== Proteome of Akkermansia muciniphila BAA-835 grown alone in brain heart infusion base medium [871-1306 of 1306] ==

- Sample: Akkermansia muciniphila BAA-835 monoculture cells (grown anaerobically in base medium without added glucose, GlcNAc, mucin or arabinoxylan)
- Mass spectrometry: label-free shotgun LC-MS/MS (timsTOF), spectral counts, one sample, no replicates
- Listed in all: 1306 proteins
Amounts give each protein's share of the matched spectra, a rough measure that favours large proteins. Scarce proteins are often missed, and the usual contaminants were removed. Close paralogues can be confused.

gene_name	name	abundance (%)
tsaD	tRNA N6-adenosine threonylcarbamoyltransferase	0.03
CXT95_11780	Metallo-beta-lactamase domain-containing protein	0.03
CXU09_02085	Outer membrane lipoprotein-sorting protein	0.03
CXT95_09310	Lipid-A-disaccharide synthase	0.03
speA	Biosynthetic arginine decarboxylase	0.03
CXT95_06065	Low molecular weight phosphotyrosine protein phosphatase	0.03
ispF	2-C-methyl-D-erythritol 2,4-cyclodiphosphate synthase	0.03
CXT95_03515	Phosphatidylserine decarboxylase	0.03
coaX	Type III pantothenate kinase	0.03
CXU09_06350	Uncharacterized protein	0.03
CXT95_01700	Peptidase M28 domain-containing protein	0.03
rplP	Large ribosomal subunit protein uL16	0.03
CXT95_08405	Secreted protein	0.03
CXT95_08825	Histidine triad nucleotide-binding protein	0.03
CXU09_11885	Endoribonuclease L-PSP/chorismate mutase-like domain-containing protein	0.03
CXT95_05645	LysM peptidoglycan-binding domain-containing protein	0.03
mutX	Oxidized purine nucleoside triphosphate hydrolase	0.03
mscL	Large-conductance mechanosensitive channel	0.03
CXT95_03365	S-adenosylhomocysteine deaminase	0.03
lpxD	UDP-3-O-acylglucosamine N-acyltransferase	0.03
CXT95_01535	Beta-lactamase-related domain-containing protein	0.03
hprK	HPr kinase/phosphorylase	0.03
pheS	Phenylalanine--tRNA ligase alpha subunit	0.03
pfp	Pyrophosphate--fructose 6-phosphate 1-phosphotransferase	0.03
murG	UDP-N-acetylglucosamine--N-acetylmuramyl-(pentapeptide) pyrophosphoryl-undecaprenol N-acetylglucosamine transferase	0.03
nrdR	Transcriptional repressor NrdR	0.03
CXT95_00195	RHS repeat-associated core domain-containing protein	0.03
CXT95_07810	Aspartyl protease	0.03
CXT95_00585	Glycosyl transferase	0.03
CXT95_01605	Uncharacterized protein	0.03
hflX	GTPase HflX	0.03
CXT95_00300	Uncharacterized protein	0.03
CXT95_08585	Sigma-54-dependent Fis family transcriptional regulator	0.03
CXT95_07720	YfhO family protein	0.03
CXU09_02675	8-amino-7-oxononanoate synthase	0.03
nspC	Carboxynorspermidine/carboxyspermidine decarboxylase	0.03
CXU09_06990	Haloacid dehalogenase-like hydrolase	0.03
CXU09_03025	Uncharacterized protein	0.03
CXT95_06110	FHA domain-containing protein	0.03
CXT95_09290	Rubrerythrin	0.03
CXU22_10705	Uncharacterized protein	0.03
CXT95_09180	Catalase	0.026
rimO	Ribosomal protein uS12 methylthiotransferase RimO	0.026
CXU22_05460	D-ribose pyranase	0.026
CXU09_09395	Uncharacterized protein	0.026
CXU09_02525	Glycoside hydrolase family 97 protein	0.026
CXT95_11625	LysR family transcriptional regulator	0.026
cysE	Serine acetyltransferase	0.026
rpsL	Small ribosomal subunit protein uS12	0.026
CXT95_07865	Type II toxin-antitoxin system RelE/ParE family toxin	0.026
CXT95_04235	Alpha/beta hydrolase	0.026
AMLFYP55_00573	Uncharacterized protein	0.026
CXU09_08185	Uncharacterized protein	0.026
CXU09_11400	Enolase C-terminal domain-containing protein	0.026
rph	Ribonuclease PH	0.026
CXT95_00495	Acyltransferase	0.026
CXT95_05230	Collagenase-like protease	0.026
CXT95_01645	Acetylglucosamine-6-sulfatase	0.026
CXT95_01320	NAD-dependent epimerase/dehydratase domain-containing protein	0.026
CXT95_03810	1-(5-phosphoribosyl)-5-amino-4-imidazole-carboxylate carboxylase	0.026
CXT95_11470	Alpha-1,2-fucosyltransferase	0.026
secG	Protein-export membrane protein SecG	0.026
yajC	Sec translocon accessory complex subunit YajC	0.026
CXU09_02530	TraB/GumN family protein	0.026
CXU09_04360	Uncharacterized protein	0.026
nusB	Transcription antitermination protein NusB	0.026
panC	Pantothenate synthetase	0.026
pyrR	Bifunctional protein PyrR	0.026
grpE	Protein GrpE	0.026
asd	Aspartate-semialdehyde dehydrogenase	0.026
CXT95_06335	OmpA family protein	0.026
CXU09_04345	ATPase AAA-type core domain-containing protein	0.026
dnaG	DNA primase	0.026
CXT95_03695	Riboflavin synthase	0.026
aroA	3-phosphoshikimate 1-carboxyvinyltransferase	0.026
CXT95_05550	Uncharacterized protein	0.026
CXT95_07825	cysteine desulfurase	0.026
CXT95_00155	Uncharacterized protein	0.026
CXT95_03525	Beta-phosphoglucomutase family hydrolase	0.026
CXT95_01955	GNAT family N-acetyltransferase	0.026
CXT95_01815	ABC transporter ATP-binding protein	0.026
rsgA	Small ribosomal subunit biogenesis GTPase RsgA	0.026
atpF	ATP synthase subunit b	0.026
CXT95_09615	Serine/threonine protein kinase	0.026
CXT95_05915	Bifunctional nuclease family protein	0.026
CXT95_11565	Bifunctional metallophosphatase/5'-nucleotidase	0.026
CXT95_04170	L-glyceraldehyde 3-phosphate reductase	0.026
CXT95_05980	Glycosyltransferase family 8 protein	0.026
CXU09_05745	Glycerol-3-phosphate cytidylyltransferase	0.026
CXU09_02035	Haloacid dehalogenase	0.026
CXU09_04365	TolC family protein	0.026
CXU09_02145	Valine--pyruvate transaminase	0.026
CXU09_05585	2-dehydro-3-deoxyphosphooctonate aldolase	0.026
CXT95_05790	Radical SAM/SPASM domain-containing protein	0.026
CXT95_06150	phosphoglycolate phosphatase	0.026
CXT95_03420	Adenosylcobinamide kinase	0.026
CXT95_11100	Alpha-galactosidase	0.026
tatC	Sec-independent protein translocase protein TatC	0.026
CXT95_10250	Glycosyl hydrolase	0.026
CXT95_10695	Sulfatase-modifying factor enzyme-like domain-containing protein	0.026
CXT95_10495	DUF1573 domain-containing protein	0.026
CXT95_11990	Sialate O-acetylesterase domain-containing protein	0.026
recN	DNA repair protein RecN	0.026
CXU09_03055	L-serine dehydratase	0.026
CXU09_04525	L,D-TPase catalytic domain-containing protein	0.026
tsaB	tRNA (Adenosine(37)-N6)-threonylcarbamoyltransferase complex dimerization subunit type 1 TsaB	0.026
aroB	3-dehydroquinate synthase	0.026
pcrA_1	DNA 3'-5' helicase	0.026
CXT95_10645	DUF3737 domain-containing protein	0.026
CXT95_00260	Transcriptional regulator	0.026
CXT95_11975	Sodium-independent anion transporter	0.026
CXT95_09620	Uncharacterized protein	0.026
CXU09_01090	protein-tyrosine-phosphatase	0.026
CXT95_04240	YjgP/YjgQ family permease	0.026
CXT95_05365	Sulfatase	0.026
CXU09_10960	Magnesium transport protein CorA	0.026
CXU09_05115	dTDP-4-amino-4,6-dideoxygalactose transaminase	0.026
CXU09_04920	M23 family peptidase	0.026
CXU09_08470	23S rRNA (Guanosine(2251)-2'-O)-methyltransferase RlmB	0.026
CXT95_05905	Transglutaminase-like domain-containing protein	0.026
CXT95_06070	Sugar-binding protein	0.026
CXT95_08590	histidine kinase	0.026
CXT95_11630	3'-phosphate/5'-hydroxy nucleic acid ligase	0.026
CXT95_08280	HlyC/CorC family transporter	0.026
metX	Homoserine O-acetyltransferase	0.026
CXT95_00710	N-acetyltransferase domain-containing protein	0.026
CXT95_11055	Molybdenum ABC transporter ATP-binding protein	0.026
eno_1	Enolase	0.022
CXT95_08540	Chloramphenicol acetyltransferase	0.022
CXT95_11430	Peptidyl-prolyl cis-trans isomerase	0.022
CXT95_04300	Laccase domain-containing protein	0.022
CXT95_01850	DUF4235 domain-containing protein	0.022
CXT95_04080	GDSL family lipase	0.022
cysK	cysteine synthase	0.022
cobQ	Cobyric acid synthase	0.022
CXT95_07390	indole-3-glycerol-phosphate synthase	0.022
rnc	Ribonuclease 3	0.022
CXT95_07830	GNAT family N-acetyltransferase	0.022
CXT95_05620	Uncharacterized protein	0.022
CXT95_07620	ATP synthase subunit delta	0.022
A0A6N2S599	Uncharacterized protein	0.022
secY	Protein translocase subunit SecY	0.022
CXT95_09490	NUDIX domain-containing protein	0.022
CXT95_11315	Diacylglycerol glucosyltransferase N-terminal domain-containing protein	0.022
CXT95_03300	MarR family transcriptional regulator	0.022
CXU09_03710	Ion transporter	0.022
CXU09_11460	Aldo/keto reductase	0.022
CXU09_00770	Uncharacterized protein	0.022
CXU09_01135	Porin family protein	0.022
CXU09_06110	Thioredoxin-like fold domain-containing protein	0.022
CXU09_04805	Glycosyl transferase	0.022
CXU09_07620	DUF4197 domain-containing protein	0.022
carA	Carbamoyl phosphate synthase small chain	0.022
CXU09_07830	AMP-dependent synthetase/ligase domain-containing protein	0.022
CXT95_00205	SAM-dependent methyltransferase	0.022
CXU09_07560	Replication-associated recombination protein A	0.022
CXT95_09385	Peptidase M3A/M3B catalytic domain-containing protein	0.022
CXT95_09640	LamG domain-containing protein	0.022
CXT95_07540	Uncharacterized protein	0.022
gmhA	Phosphoheptose isomerase	0.022
CXT95_04305	Capsid protein	0.022
CXT95_07040	SGNH hydrolase-type esterase domain-containing protein	0.022
sucB	Dihydrolipoyllysine-residue succinyltransferase	0.022
dxr	1-deoxy-D-xylulose 5-phosphate reductoisomerase	0.022
CXT95_01405	Uncharacterized protein	0.022
CXT95_02285	Glycosyl hydrolase family 95 N-terminal domain-containing protein	0.022
CXT95_04680	50S ribosomal protein L31	0.022
CXT95_03455	beta-N-acetylhexosaminidase	0.022
CXT95_01585	Uncharacterized protein	0.022
CXT95_01260	Manganese ABC transporter ATP-binding protein	0.022
CXU22_02995	Flotillin	0.022
CXU22_03935	Lipoprotein	0.022
thiC	Phosphomethylpyrimidine synthase	0.022
rpsG	Small ribosomal subunit protein uS7	0.022
CXT95_00935	N-acetyltransferase	0.022
gcvH	Glycine cleavage system H protein	0.022
rpsR	Small ribosomal subunit protein bS18	0.022
CXT95_00465	L-fucose mutarotase	0.022
CXT95_11360	Uncharacterized protein	0.022
CXU09_08805	2-dehydropantoate 2-reductase	0.022
CXT95_01595	FAD-binding protein	0.022
hypE	Hydrogenase expression/formation protein HypE	0.022
CXT95_11885	histidine kinase	0.022
CXU09_06855	Uncharacterized protein	0.022
queA	S-adenosylmethionine:tRNA ribosyltransferase-isomerase	0.022
CXU09_04235	Phospholipid/glycerol acyltransferase domain-containing protein	0.022
CXT95_11895	YidE/YbjL duplication	0.022
CXT95_09965	Fe/B12 periplasmic-binding domain-containing protein	0.022
CXT95_11595	Peptidase U32	0.022
CXT95_05420	Tetratricopeptide repeat protein	0.022
CXU09_07610	Xylose isomerase	0.022
CXU09_10085	L,D-TPase catalytic domain-containing protein	0.022
CXU09_11095	FadR family transcriptional regulator	0.022
CXU09_00760	Carbohydrate kinase	0.022
CXU09_00080	ABC transporter ATP-binding protein	0.022
CXU09_04815	D-alanyl-D-alanine carboxypeptidase	0.022
CXU09_06605	Calcineurin-like phosphoesterase domain-containing protein	0.022
CXT95_03775	Uncharacterized protein	0.022
CXT95_03770	DUF3472 domain-containing protein	0.022
hldE	Bifunctional protein HldE	0.022
ptsP	Phosphoenolpyruvate-protein phosphotransferase	0.022
proB	Glutamate 5-kinase	0.022
CXU09_06460	Uncharacterized protein	0.022
CXT95_08725	Biopolymer transporter ExbD	0.022
CXU09_03450	Peptidase M28 domain-containing protein	0.022
CXU09_10320	Uncharacterized protein	0.022
sufT	Fe-S cluster assembly protein SufT	0.022
CXT95_01925	Uncharacterized protein	0.022
CXT95_01975	Transcriptional regulator MntR	0.022
CXU09_05035	Transcriptional repressor	0.022
CXT95_06185	Sodium:proton exchanger	0.022
CXU09_03060	Uncharacterized protein	0.022
rfaD	ADP-L-glycero-D-manno-heptose-6-epimerase	0.022
kdsB	3-deoxy-manno-octulosonate cytidylyltransferase	0.022
rplS	Large ribosomal subunit protein bL19	0.022
CXT95_02480	SGNH hydrolase-type esterase domain-containing protein	0.017
CXT95_08380	Lipoprotein	0.017
CXT95_08730	TonB C-terminal domain-containing protein	0.017
CXT95_09625	ABC transporter permease	0.017
menD	2-succinyl-5-enolpyruvyl-6-hydroxy-3-cyclohexene-1-carboxylate synthase	0.017
CXT95_00590	Lipid carrier--UDP-N-acetylgalactosaminyltransferase	0.017
CXU09_07760	N-acetyltransferase	0.017
CXT95_04140	indole-3-glycerol-phosphate synthase	0.017
oppF_2	Oligopeptide transport ATP-binding protein OppF	0.017
AMLFYP55_00026	Uncharacterized protein	0.017
CXT95_05540	Uncharacterized protein	0.017
CXT95_10680	Serine protease	0.017
CXU09_02150	Uncharacterized protein	0.017
CXT95_09585	MFS transporter	0.017
CXU09_03540	biotin--[biotin carboxyl-carrier protein] ligase	0.017
ruvA	Holliday junction branch migration complex subunit RuvA	0.017
rpmG	Large ribosomal subunit protein bL33	0.017
rpmC	Large ribosomal subunit protein uL29	0.017
CXT95_02745	Preprotein translocase subunit SecE	0.017
queF	NADPH-dependent 7-cyano-7-deazaguanine reductase	0.017
xseB	Exodeoxyribonuclease 7 small subunit	0.017
A0A2N8HEC0	ABC transporter permease	0.017
mutL	DNA mismatch repair protein MutL	0.017
CXU22_05655	HTH cro/C1-type domain-containing protein	0.017
hisB	Imidazoleglycerol-phosphate dehydratase	0.017
CXU22_11960	DUF4468 domain-containing protein	0.017
CXU22_07325	Sugar-binding protein	0.017
CXU09_06905	Beta-glucanase	0.017
CXT95_02055	Uncharacterized protein	0.017
CXT95_04330	Uncharacterized protein	0.017
CXU09_10215	Glycosyltransferase 2-like domain-containing protein	0.017
CXU09_10120	dITP/XTP pyrophosphatase	0.017
rpe	Ribulose-phosphate 3-epimerase	0.017
CXU09_10060	DNA 3'-5' helicase	0.017
CXU09_08835	MotA/TolQ/ExbB proton channel family protein	0.017
CXU09_06465	Acyl-CoA thioesterase	0.017
def	Peptide deformylase	0.017
CXU09_03270	Lipoprotein	0.017
CXU22_07270	Beta-galactosidase	0.017
CXU09_02760	PEP-CTERM sorting domain-containing protein	0.017
CXT95_06650	Glycosyltransferase subfamily 4-like N-terminal domain-containing protein	0.017
aroE	Shikimate dehydrogenase (NADP(+))	0.017
CXT95_07760	AB hydrolase-1 domain-containing protein	0.017
CXT95_00790	DEAD-box ATP-dependent RNA helicase RhpA	0.017
CXT95_00555	Alpha-1,2-fucosyltransferase	0.017
CXT95_03870	Glycosyltransferase	0.017
CXU09_01095	L,D-TPase catalytic domain-containing protein	0.017
CXU09_03985	Ribonuclease	0.017
rfbA	Glucose-1-phosphate thymidylyltransferase	0.017
CXT95_00325	Ni/Fe hydrogenase	0.017
CXU09_06280	PDZ domain-containing protein	0.017
CXU09_09990	Uncharacterized protein	0.017
CXT95_04200	Uncharacterized protein	0.017
ybhF	Putative ABC transporter ATP-binding protein YbhF	0.017
rsmH	Ribosomal RNA small subunit methyltransferase H	0.017
CXU09_01645	tRNA-dihydrouridine synthase	0.017
CXT95_02165	Single-stranded DNA-binding protein	0.017
CXT95_00290	NlpC/P60 domain-containing protein	0.017
CXU22_06030	Excinuclease ABC subunit B	0.017
CXT95_10325	ABC transmembrane type-1 domain-containing protein	0.017
CXU09_10575	Glycosyltransferase	0.017
CXU09_09085	Carbohydrate kinase	0.017
CXU09_00295	AI-2E family transporter	0.017
CXU09_02685	Abhydrolase family protein	0.017
CXT95_05960	Glycosyltransferase 2-like domain-containing protein	0.017
CXT95_10950	Aldo/keto reductase	0.017
CXT95_10955	HTH merR-type domain-containing protein	0.017
CXT95_01705	Aerotolerance regulator N-terminal domain-containing protein	0.017
CXU09_04215	Peptide ABC transporter ATP-binding protein	0.017
CXT95_08375	ABC transporter domain-containing protein	0.017
CXT95_05075	DUF1848 domain-containing protein	0.017
ruvB	Holliday junction branch migration complex subunit RuvB	0.017
cysD	Sulfate adenylyltransferase subunit 2	0.017
CXT95_02045	DUF3829 domain-containing protein	0.017
lpxK	Tetraacyldisaccharide 4'-kinase	0.017
CXU22_05285	Acyltransferase	0.017
CXU09_01365	DUF374 domain-containing protein	0.017
CXT95_11795	Beta-glucanase	0.017
CXU22_01190	Deoxycytidylate deaminase	0.017
CXT95_08295	TetR/AcrR family transcriptional regulator	0.017
AMLFYP55_00332	3D domain protein	0.017
CXU09_08585	TetR/AcrR family transcriptional regulator	0.017
proA	Gamma-glutamyl phosphate reductase	0.017
CXU09_01270	Site-specific integrase	0.017
CXU09_07160	PEP-CTERM sorting domain-containing protein	0.017
CXU09_03995	Lipoprotein	0.017
CXU09_00150	Solute-binding protein family 5 domain-containing protein	0.017
CXT95_11005	AAA family ATPase	0.017
CXT95_09355	SGNH hydrolase-type esterase domain-containing protein	0.017
ribD	Riboflavin biosynthesis protein RibD	0.017
CXU09_02020	OmpA-like domain-containing protein	0.017
CXT95_07285	Uncharacterized protein	0.017
CXT95_00725	GDP-mannose pyrophosphatase	0.017
CXU22_10675	Squalene cyclase C-terminal domain-containing protein	0.017
CXT95_02595	Excinuclease ABC subunit C	0.017
CXT95_01250	Zinc ABC transporter substrate-binding protein	0.017
CXT95_02305	ABC transporter permease	0.017
CXT95_09200	L-glutamate gamma-semialdehyde dehydrogenase	0.017
CXT95_03500	Sulfatase	0.017
CXT95_04490	Ribosomal RNA small subunit methyltransferase E	0.017
xseA	Exodeoxyribonuclease 7 large subunit	0.017
CXT95_00225	DUF3313 domain-containing protein	0.017
CXT95_08690	DUF4332 domain-containing protein	0.017
CXU09_12135	Autotransporter domain-containing protein	0.017
AMLFYP55_02466	Nitroreductase family protein	0.013
AMLFYP55_02166	PA14 domain-containing protein	0.013
CXT95_06145	AI-2E family transporter	0.013
CXT95_08315	N-acetyltransferase	0.013
CXT95_03760	NADH:quinone oxidoreductase/Mrp antiporter transmembrane domain-containing protein	0.013
CXU09_02385	Pseudouridine synthase	0.013
CXT95_09450	MarR family transcriptional regulator	0.013
CXT95_02470	Putative glucose-6-phosphate 1-epimerase	0.013
CXU22_12230	Site-specific integrase	0.013
CXT95_07765	Lipoprotein	0.013
A0AAP8NMW2	Uncharacterized protein	0.013
CXU09_04910	Phosphopantothenoylcysteine decarboxylase	0.013
CXU09_02870	Phosphohydrolase	0.013
CXU09_11345	TlyA family rRNA (Cytidine-2'-O)-methyltransferase	0.013
CXU09_09440	Sel1 repeat family protein	0.013
CXU09_04775	HAD-IB family hydrolase	0.013
A0AAP8TA53	8-oxo-dGTP diphosphatase	0.013
CXU09_03000	Calcineurin-like phosphoesterase domain-containing protein	0.013
CXT95_09195	Thioredoxin family protein	0.013
ispE	4-diphosphocytidyl-2-C-methyl-D-erythritol kinase	0.013
CXT95_09655	Secreted protein	0.013
CXT95_02905	DNA 3'-5' helicase	0.013
CXT95_11135	Isoprenyl transferase	0.013
CXT95_06810	DNA-deoxyinosine glycosylase	0.013
recF	DNA replication and repair protein RecF	0.013
CXT95_10270	Biopolymer transporter ExbD	0.013
CXT95_11255	Uncharacterized protein	0.013
CXT95_07035	Uncharacterized protein	0.013
CXT95_07820	Phosphopantothenoylcysteine decarboxylase	0.013
CXT95_05945	Fucosyltransferase C-terminal domain-containing protein	0.013
CXT95_03590	Phosphohydrolase	0.013
CXT95_05935	Glycosyltransferase	0.013
CXU09_00285	Uncharacterized protein	0.013
CXU09_04200	ABC transporter ATP-binding protein	0.013
CXU09_07590	SGNH hydrolase-type esterase domain-containing protein	0.013
CXU09_07150	MBL fold metallo-hydrolase	0.013
CXT95_00755	GTP cyclohydrolase 1 type 2 homolog	0.013
CXT95_05390	LicD/FKTN/FKRP nucleotidyltransferase domain-containing protein	0.013
CXT95_02675	OPT family oligopeptide transporter	0.013
CXT95_02105	Uncharacterized protein	0.013
CXT95_03460	Replication-associated recombination protein A	0.013
CXT95_05660	S-adenosyl-L-homocysteine hydrolase NAD binding domain-containing protein	0.013
CXT95_00365	DUF58 domain-containing protein	0.013
CXT95_04450	Methanolan biosynthesis EpsI domain-containing protein	0.013
CXT95_03330	Cytochrome ubiquinol oxidase subunit I	0.013
CXT95_08340	Uncharacterized protein	0.013
truA	tRNA pseudouridine synthase A	0.013
AMLFYP55_00877	Uncharacterized protein	0.013
CXT95_03755	NADH-quinone oxidoreductase subunit L	0.013
CXU09_10035	Uncharacterized protein	0.013
CXT95_11750	DUF1009 domain-containing protein	0.013
CXU09_09285	Cys-tRNA(Pro)/Cys-tRNA(Cys) deacylase	0.013
tmk	Thymidylate kinase	0.013
A0AAP8NKT8	ABC transporter ATP-binding protein	0.013
nuoC	NADH-quinone oxidoreductase subunit C	0.013
CXU09_10690	Response regulator	0.013
CXU09_06260	Mannose-1-phosphate guanyltransferase C-terminal domain-containing protein	0.013
A0A2N8HG35	M23 family peptidase	0.013
AMLFYP55_02047	Tetratricopeptide repeat protein	0.013
thyA	Thymidylate synthase	0.013
uvrA_1	UvrABC system protein A	0.013
CXU09_09050	site-specific DNA-methyltransferase (adenine-specific)	0.013
CXU09_07535	Uncharacterized protein	0.013
CXT95_08145	ABC transporter permease	0.013
CXU09_03295	Endonuclease/exonuclease/phosphatase domain-containing protein	0.013
recR	Recombination protein RecR	0.013
CXU09_05410	HlyC/CorC family transporter	0.013
CXU09_05085	Uncharacterized protein	0.013
CXU09_05650	Glycosyl transferase family 2	0.013
CXU09_03650	Alginate export domain-containing protein	0.013
CXU09_06670	phosphoglycolate phosphatase	0.013
lipA	Lipoyl synthase	0.013
CXT95_02840	MFS transporter	0.013
mnmA	tRNA-specific 2-thiouridylase MnmA	0.013
rbfA	Ribosome-binding factor A	0.013
tgt	Queuine tRNA-ribosyltransferase	0.013
CXT95_05610	DNA-binding response regulator	0.013
CXU09_09475	Squalene--hopene cyclase	0.013
CXT95_07095	DUF2589 domain-containing protein	0.013
CXU09_09820	Uncharacterized protein	0.013
tatA	Sec-independent protein translocase protein TatA	0.013
rsmI	Ribosomal RNA small subunit methyltransferase I	0.013
CXU22_05680	Uncharacterized protein	0.013
CXU22_07615	D-alanyl-D-alanine dipeptidase	0.013
feoB	Ferrous iron transport protein B	0.013
tadA	tRNA-specific adenosine deaminase	0.013
CXU09_05595	Uncharacterized protein	0.013
mnmE	tRNA modification GTPase MnmE	0.013
CXU09_03470	DUF1573 domain-containing protein	0.013
CXT95_11420	Carbon starvation protein A	0.013
gatC	Aspartyl/glutamyl-tRNA(Asn/Gln) amidotransferase subunit C	0.013
CXT95_08415	TolC family protein	0.013
CXT95_10475	Pirin family protein	0.013
CXU22_00485	exo-alpha-sialidase	0.013
CXT95_04005	DNA 3'-5' helicase	0.013
spoVD	Stage V sporulation protein D	0.013
fhuA	Ferrichrome-iron receptor	0.013
CXT95_02890	FAD-dependent oxidoreductase	0.013
CXT95_01775	Calcineurin-like phosphoesterase domain-containing protein	0.013
CXT95_05220	Formylglycine-generating enzyme family protein	0.013
CXT95_01880	O-antigen ligase-related domain-containing protein	0.013
CXT95_00575	Glycosyltransferase family 4 protein	0.013
CXT95_01500	Fmu (Sun) domain-containing protein	0.013
CXT95_03885	Uncharacterized protein	0.013
CXT95_06370	Uncharacterized protein	0.013
CXT95_01460	Hydroxymethylbilane synthase	0.013
CXT95_02225	TIGR03790 family protein	0.013
CXT95_02860	Transcriptional regulator	0.013
CXT95_09320	Transposase IS200-like domain-containing protein	0.013
CXT95_08365	Ketoreductase domain-containing protein	0.013
CXT95_00255	SecDF P1 head subdomain domain-containing protein	0.013
CXT95_08425	Uncharacterized protein	0.013
CXT95_06500	Penicillin-binding protein 2	0.013
CXT95_07970	Nucleoside-diphosphate sugar epimerase	0.013
CXT95_11465	Glycosyl transferase family 2	0.013
hrpA	RNA helicase	0.013
thiS	Thiamine biosynthesis protein ThiS	0.013